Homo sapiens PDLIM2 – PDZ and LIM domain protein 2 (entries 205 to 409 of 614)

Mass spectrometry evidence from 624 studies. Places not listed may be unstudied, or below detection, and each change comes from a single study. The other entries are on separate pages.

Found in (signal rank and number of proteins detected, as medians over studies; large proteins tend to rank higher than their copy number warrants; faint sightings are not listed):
- MV4-11 cells: no. 2800 of 6700 (5 studies, 2400 to 3400)
- organotypic epidermis: no. 2800 of 6700 (1 study)
- BLM cells: no. 3000 of 7700 (1 study)
- astrocytes (Homo sapiens with Human immunodeficiency virus 1 with Severe acute respiratory syndrome coronavirus 2): no. 2600 of 5600 (1 study)
- HEL cells: no. 2600 of 5500 (1 study)
- brain microvascular endothelial cells: no. 2700 of 5900 (2 studies, 2100 to 3300)
- liver metastasis: no. 2900 of 7000 (1 study)
- induced hepatocytes: no. 2700 of 5900 (1 study)
- OE19 cells: no. 2000 of 3200 (1 study)
- THP-1 cells (Homo sapiens with Semliki Forest virus): no. 2500 of 4900 (1 study)
- OCI-AML3 cells: no. 2800 of 6000 (1 study)
- CaOV3 cells: no. 2500 of 5000 (1 study)
- placenta barrier model: no. 3000 of 7000 (1 study)
- CD34+ hematopoietic stem/progenitor cells: no. 3000 of 7000 (1 study)
- left atrium: no. 2600 of 5300 (1 study)
- pancreatic islets: no. 2600 of 5200 (2 studies, 2200 to 3000)
- SNU-387 cells: no. 2800 of 6300 (2 studies, 2200 to 3500)
- enteroids: no. 2900 of 6300 (1 study)
- dermal microvascular endothelial cells: no. 3000 of 6700 (2 studies, 1500 to 4400)
- chronic lymphocytic leukemia cells: no. 2300 of 4000 (2 studies)
- iPSC-derived astrocytes: no. 3000 of 6800 (4 studies, 770 to 3600)
- SW480 cells: no. 3200 of 7900 (5 studies, 2400 to 4000)
- Jurkat cells: no. 3200 of 7500 (7 studies, 2100 to 4200)
- DLD-1 cells: no. 3000 of 6800 (4 studies, 1800 to 4300)
- HUVEC: no. 3400 of 8500 (3 studies, 2600 to 4800)
- liver spheroids: no. 2900 of 5900 (1 study)
- ABC-1 cells: no. 2200 of 3300 (1 study)
- HFFF-TERT fibroblasts (Homo sapiens with human cytomegalovirus): no. 3200 of 7300 (1 study)
- Caco-2 cells (Homo sapiens with Severe acute respiratory syndrome coronavirus 2): no. 2700 of 5100 (2 studies, 2100 to 3300)
- valve interstitial cells: no. 3300 of 7600 (1 study)
- mobilized peripheral blood CD34+ cells: no. 3500 of 8300 (1 study)
- AGS cells: no. 2800 of 5300 (3 studies, 2700 to 2800)
- leukemic stem/progenitor cells: no. 3400 of 7800 (1 study)
- HSB-2 cells: no. 2200 of 3300 (1 study)
- mature monocyte-derived dendritic cells (Homo sapiens with human herpesvirus 1): no. 2400 of 3800 (1 study)
- ALL-SIL cells: no. 2200 of 3300 (1 study)
- H441 cells: no. 3400 of 7700 (2 studies, 3000 to 3900)
- bile duct: no. 2700 of 4600 (1 study)
- U937 cells: no. 3000 of 5800 (5 studies, 1700 to 3800)
- liver endothelial cells: no. 3600 of 8400 (1 study)
- BT-549 cells: no. 2900 of 5400 (2 studies, 2000 to 3800)
- JSQ-3 cells: no. 2300 of 3300 (1 study)
- HPNE cells: no. 2800 of 4900 (1 study)
- N/TERT-1 keratinocytes: no. 3300 of 6900 (1 study)
- renal proximal tubular epithelial cells: no. 3500 of 7500 (1 study)
- skeletal muscle: no. 2800 of 4600 (2 studies, 2500 to 3000)
- melanoma: no. 3500 of 7300 (3 studies, 1600 to 3700)
- macrophages: no. 2500 of 3900 (1 study)
- AML blasts: no. 3100 of 5800 (2 studies)
- intestinal epithelial cell monolayers: no. 3000 of 5500 (1 study)
- BT40 cells: no. 2800 of 4600 (1 study)
- MDA-MB-468 cells: no. 3800 of 8800 (2 studies, 3600 to 4000)
- AsPC-1 cells: no. 3400 of 6700 (1 study)
- OCI-AML5 cells: no. 3200 of 5900 (1 study)
- BT-20 cells: no. 3200 of 6000 (2 studies, 2700 to 3700)
- colon goblet cells: no. 3400 of 6800 (1 study)
- rectal cancer: no. 2600 of 4000 (1 study)
- HCT116 cells: no. 3300 of 6300 (15 studies, middle half 2900 to 3700)
- SW620 cells: no. 3700 of 7900 (1 study)
- pancreas: no. 3300 of 6300 (2 studies, 2800 to 3800)
- A549 cells (Homo sapiens with Influenza A virus): no. 3900 of 8600 (3 studies, 3700 to 5900)
- renal proximal tubular epithelial cells (Homo sapiens with BK polyomavirus): no. 3700 of 7500 (1 study)
- KG-1a cells: no. 3300 of 6000 (1 study)
- ovarian tumor: no. 3700 of 7300 (3 studies, 2400 to 4800)
- A375R cells: no. 3200 of 5600 (1 study)
- A549 cells (Homo sapiens with Influenza B virus): no. 3200 of 5300 (1 study)
- dermal lymphatic endothelial cells: no. 3000 of 4600 (1 study)
- LPS141 cells: no. 4000 of 8200 (1 study)
- SH-SY5Y cells: no. 4200 of 9000 (2 studies, 3000 to 5400)
- A549 cells: no. 3800 of 7300 (13 studies, middle half 3400 to 4600)
- colon cancer cells: no. 3500 of 6100 (1 study)
- RKO cells: no. 3800 of 7300 (3 studies, 2700 to 4200)
- A375 cells: no. 3900 of 8000 (5 studies, 3300 to 5600)
- iPSC-derived myoblasts: no. 3300 of 5700 (1 study)
- iPSC-derived midbrain progenitor cells: no. 3600 of 6700 (1 study)
- cardiac endothelial cells: no. 4100 of 8400 (1 study)
- A431 cells: no. 4000 of 8000 (2 studies, 3800 to 4200)
- SKOV3-IP1 cells: no. 3500 of 6300 (1 study)
- SK-OV-3 cells: no. 3100 of 4900 (2 studies, 2800 to 3400)
- HFF-1 cells (Homo sapiens with Human betaherpesvirus 5): no. 3200 of 5100 (1 study)
- colon: no. 3000 of 4600 (4 studies, 1800 to 4400)
- KM12 cells: no. 3700 of 6700 (1 study)
- EBC-1 cells: no. 3200 of 5000 (2 studies, 1500 to 4900)
- U1 cells (Homo sapiens with Human immunodeficiency virus 1): no. 3600 of 6400 (1 study)
- TEX cells: no. 3700 of 6800 (1 study)
- A549-ACE2 cells (Homo sapiens with Severe acute respiratory syndrome coronavirus 2): no. 3200 of 4800 (1 study)
- Panc 10.05 cells: no. 3400 of 5500 (1 study)
- LM3 cells: no. 3300 of 5300 (1 study)
- breast: no. 3700 of 6600 (2 studies, 3400 to 4100)
- TIG-3 cells: no. 3800 of 6700 (1 study)
- HepG2 cells: no. 4000 of 7500 (8 studies, middle half 3600 to 4500)
- induced pluripotent stem cells: no. 4000 of 7600 (4 studies, 3400 to 5400)
- left ventricle: no. 3300 of 5000 (3 studies, 2600 to 4800)
- brain: no. 3700 of 6300 (1 study)
- KBM-7 cells: no. 4000 of 7500 (1 study)
- soleus muscle: no. 3500 of 5800 (1 study)
- QBI-293 cells: no. 3900 of 7000 (1 study)
- trophectoderm-like cells: no. 4300 of 8600 (1 study)
- PLB-985 cells: no. 3600 of 5900 (1 study)
- HL-60 cells: no. 3600 of 5900 (1 study)
- SK-MEL-147 cells: no. 4200 of 8000 (1 study)
- transplanted colon organoids: no. 3900 of 6700 (1 study)
- HaCaT cells (Homo sapiens with Human alphaherpesvirus 1): no. 3600 of 5800 (1 study)
- MDA-MB-231 cells: no. 3800 of 6500 (12 studies, middle half 3300 to 4300)
- lung endothelial cells: no. 4400 of 8500 (1 study)
- right atrium: no. 3400 of 5200 (2 studies, 3400 to 3500)
- NCI-H1568 cells: no. 4000 of 7200 (1 study)
- GAMG cells: no. 4000 of 7000 (2 studies, 3200 to 4700)
- ERα-CALUX cells: no. 3300 of 4700 (1 study)
- LS1034 cells: no. 4300 of 7900 (1 study)
- CD8+ CAR-T cells: no. 3800 of 6400 (1 study)
- osteosarcoma cells: no. 4100 of 7100 (1 study)
- NIH:OVCAR-3 cells: no. 3400 of 4900 (1 study)
- aortic endothelial cells: no. 4500 of 8600 (1 study)
- iPSC-derived astrocytes (Homo sapiens with JC polyomavirus): no. 4200 of 7600 (1 study)
- JHOC-5 cells: no. 4000 of 6900 (2 studies, 3300 to 4700)
- HT-1080 cells: no. 4500 of 8500 (2 studies, 3700 to 5300)
- HAP1 cells: no. 4200 of 7400 (6 studies, 3500 to 4900)
- A549-hACE2 cells (Homo sapiens with Severe acute respiratory syndrome coronavirus 2): no. 4000 of 6700 (1 study)
- medulloblastoma: no. 4400 of 8200 (1 study)
- exocrine pancreas parenchyma: no. 3800 of 5900 (1 study)
- choroid plexus organoids: no. 3900 of 6300 (1 study)
- gastric cancer cell lines: no. 4200 of 7500 (1 study)
- medulloblastoma tumor: no. 4500 of 8300 (1 study)
- giant cell tumor of bone cells: no. 4100 of 7000 (1 study)
- SK-MEL-28 cells: no. 5100 of 11000 (1 study)
- HEK293T cells: no. 4300 of 7600 (9 studies, middle half 2700 to 5300)
- iPSC-derived retinal pigment epithelium: no. 4300 of 7600 (1 study)
- glioma stem cells: no. 4200 of 7000 (1 study)
- HFFF-TERT fibroblasts (Homo sapiens with Human betaherpesvirus 5): no. 4200 of 7000 (2 studies, 3500 to 4800)
- cultured breast cell line: no. 4100 of 6900 (1 study)
- A549-hACE2 cells: no. 4100 of 6700 (1 study)
- peripheral blood leukemia cells: no. 3700 of 5600 (2 studies)
- EOL-1 cells: no. 3800 of 5900 (1 study)
- DKFZ-BT40 cells: no. 3800 of 5600 (1 study)
- KG-1 cells: no. 3900 of 6000 (1 study)
- urothelial cells (Homo sapiens with BK polyomavirus): no. 4300 of 7500 (1 study)
- ME-1 cells: no. 3800 of 5800 (1 study)
- cultured adipocytes: no. 3900 of 6000 (1 study)
- colorectal cancer organoids: no. 4000 of 6200 (1 study)
- urothelial cells: no. 4400 of 7500 (1 study)
- SEM cells: no. 4500 of 8100 (1 study)
- GP2d cells: no. 4000 of 6200 (1 study)
- colorectal tumor: no. 5100 of 10000 (1 study)
- Hep3B2.1-7 cells: no. 4100 of 6600 (1 study)
- bone marrow plasma cells: no. 3900 of 5900 (1 study)
- A549 cells (Homo sapiens with Simian adenovirus Y25 with Severe acute respiratory syndrome coronavirus 2): no. 4100 of 6400 (1 study)
- brain endothelial cells: no. 4700 of 8500 (1 study)
- NCI-H2030 cells: no. 4100 of 6200 (1 study)
- testis: no. 3900 of 5700 (1 study)
- THP-1 macrophages (Homo sapiens with Vaccinia virus): no. 4400 of 7200 (1 study)
- Merkel cell carcinoma xenograft tumor (Homo sapiens with Mus musculus): no. 5400 of 11000 (1 study)
- granulosa cells: no. 3900 of 5700 (1 study)
- K029A cells: no. 4200 of 6600 (1 study)
- MEG-01 cells: no. 4500 of 7400 (1 study)
- T47D cells: no. 4300 of 6900 (1 study)
- embryonic stem cells: no. 5000 of 9000 (3 studies, 4500 to 5500)
- kidney endothelial cells: no. 4900 of 8500 (1 study)
- MM6 cells: no. 4100 of 5900 (1 study)
- fibroblasts (Homo sapiens with human cytomegalovirus): no. 4400 of 6600 (1 study)
- exocrine pancreas: no. 4400 of 6700 (1 study)
- Huh7 cells: no. 5200 of 9000 (4 studies, 3100 to 6800)
- SNU-423 cells: no. 4400 of 6600 (1 study)
- MCF7 and T47D cells: no. 4700 of 7400 (1 study)
- cancer cell lines: no. 4700 of 7300 (1 study)
- RCC4 cells: no. 4400 of 6300 (1 study)
- MFM223 and MDA-MB-231 cells: no. 4600 of 6900 (1 study)
- PC-3 cells: no. 4800 of 7500 (3 studies, 3900 to 4900)
- HT-29 cells: no. 5200 of 8600 (2 studies, 4900 to 5500)
- colon organoids: no. 4900 of 7500 (1 study)
- U-87 MG cells: no. 4900 of 7400 (1 study)
- Calu-3 cells (Homo sapiens with Severe acute respiratory syndrome coronavirus 2): no. 4900 of 7500 (2 studies, 4600 to 5200)
- HEK293 cells: no. 5200 of 8200 (7 studies, 1200 to 5900)
- A2780 cells: no. 5000 of 7600 (2 studies, 4800 to 5300)
- MCF-7 cells: no. 5100 of 7800 (5 studies, 4000 to 5400)
- LNCaP cells: no. 5500 of 8800 (1 study)
- LS180 cells: no. 6100 of 11000 (1 study)
- OCI-Ly1 cells: no. 5200 of 7900 (1 study)
- PANC-1 cells: no. 5200 of 7800 (1 study)
- T-ALL cells: no. 5100 of 7500 (1 study)
- 1321N1 cells: no. 6300 of 11000 (1 study)
- prostate cancer cells: no. 6100 of 9600 (1 study)
- embryoid bodies: no. 6100 of 9500 (1 study)
- KYSE-270 cells: no. 5700 of 8300 (1 study)

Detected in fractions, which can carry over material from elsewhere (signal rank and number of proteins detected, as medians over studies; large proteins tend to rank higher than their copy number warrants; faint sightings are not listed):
- IMR-90 cells, soluble fraction: no. 530 of 7100 (1 study)
- aorta, heparin cation exchange peak: no. 320 of 1900 (1 study)
- aorta, whole extract: no. 380 of 2000 (1 study)
- foreskin fibroblasts, cytoplasm: no. 1600 of 5900 (1 study)
- engineered vascular tissue, ECM-enriched extract (guanidine): no. 2200 of 7800 (1 study)

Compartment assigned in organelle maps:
- cytoplasm: MRC-5 cells, fibroblasts
- cytosol: HFFF2 cells, HEK293 cells, A549 cells
- nucleus: NCI-H1975 cells, NCI-H2009 cells, NCI-H727 cells

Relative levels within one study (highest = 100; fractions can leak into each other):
- pleura cancer cell lines 100, esophagus cancer cell lines 85, kidney cancer cell lines 69, stomach cancer cell lines 69, down to bone cancer cell lines 13
- HCC1187 cells 100, SK-BR-3 cells 42, HCC1937 cells 26, LCC2 cells 19, down to BT-549 cells 9
- SUM149PT cells 100, HCC1143 cells 80, BT-20 cells 74, HCC1419 cells 54, down to MDA-MB-157 cells 26
- HCC1937 cells 100, MDA-MB-468 cells 65, BT-549 cells 47, MDA-MB-231 cells 47, down to MDA-MB-453 cells 31
- hepatocytes 100, hepatic stellate cells 63, Kupffer cells 49, liver sinusoidal endothelial cells 7
- foreskin fibroblasts 100, embryoid bodies 17, induced pluripotent stem cells 16
- foreskin fibroblasts 100, embryoid bodies 37, embryonic stem cells 25
- foreskin fibroblasts 100, embryoid bodies 97, embryonic stem cells 46
- SKM-1 cells 100, OCI-AML3 cells 53, MV4-11 cells 49, U-937 cells 40, down to PL-21 cells 5
- RPMI-7951 cells 100, SH-4 cells 94, SK-MEL-3 cells 86, G-361 cells 80, down to A375 cells 26
- TALL-104 cells 100, ALL-SIL cells 47, CCRF-HSB-2 cells 39, DND-41 cells 36, down to COG-LL-319h cells 5
- CAL-33 cells 100, SK-N-AS cells 58, Jurkat cells 55, HEK293T cells 29
- U2OS cells 100, HCT116 cells 49, RPE1 cells 40, HEK293T cells 13